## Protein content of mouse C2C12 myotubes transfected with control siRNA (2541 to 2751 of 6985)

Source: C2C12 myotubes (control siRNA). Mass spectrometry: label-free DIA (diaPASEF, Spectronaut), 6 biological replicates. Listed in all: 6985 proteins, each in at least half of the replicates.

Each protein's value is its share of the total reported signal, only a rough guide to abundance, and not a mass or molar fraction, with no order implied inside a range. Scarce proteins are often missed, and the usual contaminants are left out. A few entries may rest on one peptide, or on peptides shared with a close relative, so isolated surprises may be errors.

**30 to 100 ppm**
Abhd6 (Monoacylglycerol lipase ABHD6); Ablim3 (Actin-binding LIM protein 3); Acbd5 (Acyl-CoA-binding domain-containing protein 5); Acot8 (Acyl-coenzyme A thioesterase 8); Adck1 (AarF domain-containing protein kinase 1); Adsl (Adenylosuccinate lyase); Agpat1 (1-acyl-sn-glycerol-3-phosphate acyltransferase alpha); Akap8 (A-kinase anchor protein 8); Alg5 (Dolichyl-phosphate beta-glucosyltransferase); Ap1m1 (AP-1 complex subunit mu-1); Arl3 (ADP-ribosylation factor-like protein 3); Arl8b (ADP-ribosylation factor-like protein 8B); Armc1 (Armadillo repeat-containing protein 1); Arsa (Arylsulfatase A); Arsb (Arylsulfatase B); Atl3 (Atlastin-3); Atp5mc2/Atp5mc3/Atp5mc1 (ATP synthase F(0) complex subunit C2, mitochondrial); Aurkaip1 (Small ribosomal subunit protein mS38); Bckdk (Branched-chain alpha-ketoacid dehydrogenase kinase); Bet1 (BET1 homolog); Bloc1s5 (Biogenesis of lysosome-related organelles complex 1 subunit 5); Borcs8 (BLOC-1-related complex subunit 8); Brd4 (Bromodomain-containing protein 4); Bzw1 (eIF5-mimic protein 2).
C3 (Complement C3); C4b (Complement C4-B); Cant1 (Soluble calcium-activated nucleotidase 1); Cdc73 (Parafibromin); Celf1 (CUGBP Elav-like family member 1); Chd3 (Chromodomain helicase DNA-binding protein 3); Cherp (Calcium homeostasis endoplasmic reticulum protein); Clptm1l (Lipid scramblase CLPTM1L); Cluh (Clustered mitochondria protein homolog); Cndp2 (Cytosolic non-specific dipeptidase); Cnot9 (CCR4-NOT transcription complex subunit 9); Col6a1 (Collagen alpha-1(VI) chain); Cryz (Quinone oxidoreductase); Cstb (Cystatin-B); Ctcf (Transcriptional repressor CTCF); Cyb5d2 (Neuferricin); Dapk2 (DAP-kinase-related protein 1 beta isoform); Dcaf5 (DDB1- and CUL4-associated factor 5); Dcun1d1 (DCN1-like protein 1); Ddx18 (ATP-dependent RNA helicase DDX18); Dek (Protein DEK); Dpm3 (Dolichol-phosphate mannosyltransferase subunit 3); Dtna (Dystrobrevin); Dus3l (tRNA-dihydrouridine(47) synthase).
Ecpas (Proteasome adapter and scaffold protein ECM29); Edem3 (ER degradation-enhancing alpha-mannosidase-like protein 3); Edil3 (EGF-like repeat and discoidin I-like domain-containing protein 3); Efhd2 (EF-hand domain-containing protein D2); Eif2b3 (Eukaryotic translation initiation factor 2B, subunit 3); Eif3m (Eukaryotic translation initiation factor 3 subunit M); Elovl1 (Very long chain fatty acid elongase 1); Epm2aip1 (EPM2A-interacting protein 1); Erap1 (Endoplasmic reticulum aminopeptidase 1); Etfrf1 (Electron transfer flavoprotein regulatory factor 1); Exoc7 (Exocyst complex component 7); Exosc4 (Exosome complex component RRP41); Exosc9 (Exosome complex component RRP45); Fabp5 (Fatty acid-binding protein 5); Fcgrt (IgG receptor FcRn large subunit p51); Fdft1 (Squalene synthase); Fstl1 (Follistatin-related protein 1); Galnt10 (Polypeptide N-acetylgalactosaminyltransferase 10); Gatad2b (Transcriptional repressor p66-beta); Gcat (2-amino-3-ketobutyrate coenzyme A ligase, mitochondrial); Gfus (GDP-L-fucose synthase); Glrx2 (Glutaredoxin-2, mitochondrial); Gpr107 (Protein GPR107); Gprc5c (G-protein coupled receptor family C group 5 member C).
Grsf1 (G-rich sequence factor 1); Hdhd2 (Haloacid dehalogenase-like hydrolase domain-containing protein 2); Heatr1 (HEAT repeat-containing 1); Hip1r (Huntingtin-interacting protein 1-related protein); Hspa14 (Heat shock 70 kDa protein 14); Huwe1 (E3 ubiquitin-protein ligase HUWE1); Ier3ip1 (Immediate early response 3-interacting protein 1); Ifitm3 (Interferon-induced transmembrane protein 3); Ikbip (Inhibitor of nuclear factor kappa-B kinase-interacting protein); Ints3 (Integrator complex subunit 3); Itsn1 (Intersectin-1); Kdm5b (Lysine-specific demethylase 5B); Kiaa2013 (Uncharacterized protein KIAA2013); Klc2 (Kinesin light chain 2); Klhl30 (Kelch-like protein 30); Lactb2 (Endoribonuclease LACTB2); Lama5 (Laminin subunit alpha-5); Lamtor4 (Ragulator complex protein LAMTOR4); Lims1 (LIM and senescent cell antigen-like-containing domain protein); Lpgat1 (Acyl-CoA:lysophosphatidylglycerol acyltransferase 1); Lrp4 (Low-density lipoprotein receptor-related protein 4); Lsm14a (Protein LSM14 homolog A); M6pr (Cation-dependent mannose-6-phosphate receptor); Mcm7 (DNA replication licensing factor MCM7).
Mecp2 (Methyl-CpG-binding protein 2); Mfap1a/Mfap1b (Microfibrillar-associated protein 1A); Mia2 (Melanoma inhibitory activity protein 2); Mical1 ([F-actin]-monooxygenase MICAL1); Mphosph10 (U3 small nucleolar ribonucleoprotein protein MPP10); Mrpl24 (Large ribosomal subunit protein uL24m); Mrpl27 (Large ribosomal subunit protein bL27m); Mrpl32 (Large ribosomal subunit protein bL32m); Mrps11 (Small ribosomal subunit protein uS11m); Mrps7 (Small ribosomal subunit protein uS7m); Mthfd2l (Bifunctional methylenetetrahydrofolate dehydrogenase/cyclohydrolase 2, mitochondrial); Musk (Muscle, skeletal receptor tyrosine-protein kinase); Myl9 (Myosin regulatory light polypeptide 9); Naa10 (N-alpha-acetyltransferase 10); Ncbp2 (Nuclear cap-binding protein subunit 2); Nid1 (Nidogen-1); Nit2 (Omega-amidase NIT2); Nradd (Death domain-containing membrane protein NRADD); Nup35 (Nucleoporin NUP35); Nup50 (Nuclear pore complex protein Nup50); Nxf1 (Nuclear RNA export factor 1); Osbpl11 (Oxysterol-binding protein-related protein 11); Osbpl3 (Oxysterol-binding protein); Osbpl9 (Oxysterol-binding protein-related protein 9).
P2rx4 (P2X purinoceptor 4); Pafah1b3 (Platelet-activating factor acetylhydrolase IB subunit alpha1); Pak1 (Non-specific serine/threonine protein kinase); Pcbd2 (Pterin-4-alpha-carbinolamine dehydratase 2); Pcdhgc3 (Protocadherin gamma C3); Pdcl3 (Phosducin-like protein 3); Pds5a (Sister chromatid cohesion protein PDS5 homolog A); Pds5b (Sister chromatid cohesion protein PDS5 homolog B); Pea15 (Astrocytic phosphoprotein PEA-15); Pex3 (Peroxisomal biogenesis factor 3); Pfdn5 (Prefoldin subunit 5); Pfdn6 (Prefoldin subunit 6); Pfkl (ATP-dependent 6-phosphofructokinase, liver type); Piezo1 (Piezo-type mechanosensitive ion channel component 1); Pigt (GPI-anchor transamidase component PIGT); Plaa (Phospholipase A-2-activating protein); Plcd1 (1-phosphatidylinositol 4,5-bisphosphate phosphodiesterase delta-1); Pltp (Phospholipid transfer protein); Pmm2 (Phosphomannomutase 2); Pofut1 (GDP-fucose protein O-fucosyltransferase 1); Ppdpf (Pancreatic progenitor cell differentiation and proliferation factor); Ppp4r2 (Serine/threonine-protein phosphatase 4 regulatory subunit 2); Prkra (Interferon-inducible double-stranded RNA-dependent protein kinase activator A); Prrc2a (Protein PRRC2A).
Ptpn23 (Tyrosine-protein phosphatase non-receptor type 23); Rab4b (Ras-related protein Rab-4B); Rad21 (Double-strand-break repair protein rad21 homolog); Rap2a (Ras-related protein Rap-2a); Rapsn (43 kDa receptor-associated protein of the synapse); Rbm12 (RNA-binding protein 12); Rbm5 (RNA-binding protein 5); Rbm6 (RNA-binding motif protein 6); Reep1 (Receptor expression-enhancing protein); Rexo2 (Oligoribonuclease, mitochondrial); Rftn2 (Raftlin-2); Rnf11 (RING finger protein 11); Rpl22l1 (Ribosomal protein eL22-like 1); Rptor (Regulatory-associated protein of mTOR); Rufy2 (RUN and FYVE domain-containing protein 2); Saraf (Store-operated calcium entry-associated regulatory factor); Sco1 (Protein SCO1 homolog, mitochondrial); Scrn1 (Secernin-1); Sdf4 (45 kDa calcium-binding protein); Sirt5 (NAD-dependent protein deacylase sirtuin-5, mitochondrial); Slc12a7 (Solute carrier family 12 member 7); Slc25a29 (Mitochondrial basic amino acids transporter); Slc35a4 (Probable UDP-sugar transporter protein SLC35A4); Slc44a1 (Choline transporter-like protein 1).
Slc9a1 (Sodium/hydrogen exchanger 1); Smarca4 (SWI/SNF-related matrix-associated actin-dependent regulator of chromatin subfamily A member 4); Smarcb1 (SWI/SNF-related matrix-associated actin-dependent regulator of chromatin subfamily B member 1); Smarce1 (SWI/SNF-related matrix-associated actin-dependent regulator of chromatin subfamily E member 1); Snx12 (Sorting nexin-12); Snx17 (Sorting nexin-17); Spag9 (C-Jun-amino-terminal kinase-interacting protein 4); Spr (Sepiapterin reductase); Src (Proto-oncogene tyrosine-protein kinase Src); Srp72 (Signal recognition particle subunit SRP72); Stard3nl (STARD3 N-terminal-like protein); Stmn1 (Stathmin); Sumo1 (Small ubiquitin-related modifier 1); Syap1 (Synapse-associated protein 1); Tbl3 (Transducin beta-like protein 3); Tfip11 (Tuftelin-interacting protein 11); Thoc3 (THO complex subunit 3); Thoc6 (THO complex subunit 6 homolog); Tiprl (TIP41-like protein); Tkt (Transketolase); Tmbim6 (Bax inhibitor 1); Tmem19 (Transmembrane protein 19); Tnfrsf23 (Tumor necrosis factor receptor superfamily member 23); Tpst2 (Protein-tyrosine sulfotransferase 2).
Trip11 (Thyroid hormone receptor interactor 11); Trmt1l (tRNA (guanine(27)-N(2))-dimethyltransferase); Tubg1 (Tubulin gamma-1 chain); Txlnb (Beta-taxilin); Ubap2 (Ubiquitin-associated protein 2); Ube2j2 (Ubiquitin-conjugating enzyme E2 J2); Ubl3 (Ubiquitin-like protein 3); Ufm1 (Ubiquitin-fold modifier 1); Usp4 (Ubiquitin carboxyl-terminal hydrolase 4); Vps11 (Vacuolar protein sorting-associated protein 11 homolog); Xrcc1 (DNA repair protein XRCC1); Ylpm1 (YLP motif-containing protein 1); Ythdf3 (YTH domain-containing family protein 3); Zbtb20 (Zinc finger and BTB domain-containing protein 20); Zbtb7a (Zinc finger and BTB domain-containing protein 7A); Zc3h11a (Zinc finger CCCH domain-containing protein 11A); Zc3h7b (Zinc finger CCCH type-containing 7B); Znf512 (Zinc finger protein 512); Znf706 (Zinc finger protein 706).